## Complement factor H-related 1 (Cfhr1), Mus musculus

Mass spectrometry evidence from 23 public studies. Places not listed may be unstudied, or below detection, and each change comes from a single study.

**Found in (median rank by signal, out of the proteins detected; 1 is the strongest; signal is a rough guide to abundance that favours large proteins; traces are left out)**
synovial fluid  no. 330 of 2000 (1 study)
blood serum  no. 200 of 660 (2 studies, 150 to 240)
blood plasma  no. 260 of 960 (5 studies, 160 to 520)
efferent mesenteric lymph  no. 190 of 350 (1 study)
cerebrospinal fluid  no. 750 of 1900 (4 studies, 660 to 900)
thoracic aorta  no. 4200 of 7900 (1 study)
liver  no. 5600 of 8600 (5 studies, 3800 to 6500)
kidney  no. 6300 of 9200 (2 studies, 5500 to 7000)

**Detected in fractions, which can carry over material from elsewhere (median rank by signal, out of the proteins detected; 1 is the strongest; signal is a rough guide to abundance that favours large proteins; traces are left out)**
blood plasma, extracellular vesicles  no. 49 of 1500 (1 study)

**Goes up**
blood plasma of C57BL/6J wild-type mice; Candida albicans infection vs naive, in wild-type mice: 1.9x (n=6)
blood plasma of 8-week-old C57BL/6J wild-type mice; yeast infection (72 h) vs naive, in wild-type mice: 1.9x (n=6)
pancreas of mice; cerulein-induced acute pancreatitis vs sham: 2.1x (n=6)

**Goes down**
blood plasma of haptoglobin-knockout mice; 12 days after Trypanosoma brucei brucei infection vs before infection, in haptoglobin-knockout mice: 1.6x (n=3)